**Escherichia coli higA (Antitoxin HigA)**

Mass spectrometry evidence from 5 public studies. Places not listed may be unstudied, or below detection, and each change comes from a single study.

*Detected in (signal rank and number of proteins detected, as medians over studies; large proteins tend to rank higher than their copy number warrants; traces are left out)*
• cultured cells  no. 1500 of 2200 (2 studies, 1300 to 1600)

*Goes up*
• nitroxoline-resistant mutant M1 vs wild type, in Escherichia coli ATCC 25922 grown to early stationary phase in Mueller-Hinton broth: 1.9× (n=4)
• glucose plus casamino acids vs glucose only, strain LY177, in Escherichia coli cells grown in M9 minimal medium: quantified only in LY177 CAA (n=3)

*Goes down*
• valine added vs no addition, editing-deficient IleRS, in Escherichia coli K-12 cells: 1.8× (n=4)